== NAD(P)H-hydrate epimerase (CAALFM_C102220CA), Candida albicans ==

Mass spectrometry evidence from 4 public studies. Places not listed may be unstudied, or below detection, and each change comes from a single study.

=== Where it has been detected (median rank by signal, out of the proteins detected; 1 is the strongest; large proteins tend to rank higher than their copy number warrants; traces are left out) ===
cultured cells [#2100 of 3600 (3 studies, 1400 to 2500)]
bone marrow-derived macrophages (Mus musculus with Candida albicans) [#5200 of 9300 (1 study)]

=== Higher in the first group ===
gid4 deletion vs wild type, before copper stress, in Candida albicans cells: 1.6× (n=3)